Title: eif3a – Eukaryotic translation initiation factor 3 subunit A in Xenopus tropicalis

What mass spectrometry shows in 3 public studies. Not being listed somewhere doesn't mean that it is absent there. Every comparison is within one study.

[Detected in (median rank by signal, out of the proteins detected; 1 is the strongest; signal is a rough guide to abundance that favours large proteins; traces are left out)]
embryo	rank 72 of 1900 (1 study)
toe tip with claw	rank 260 of 2100 (1 study)
back skin	rank 340 of 2100 (1 study)
toe tip	rank 510 of 2300 (1 study)

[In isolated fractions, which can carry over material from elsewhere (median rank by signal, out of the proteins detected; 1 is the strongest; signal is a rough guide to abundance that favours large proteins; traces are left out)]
skin, stratum corneum	rank 160 of 1200 (1 study)

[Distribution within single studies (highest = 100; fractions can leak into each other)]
toe tip with claw 100, back skin 64, toe tip 34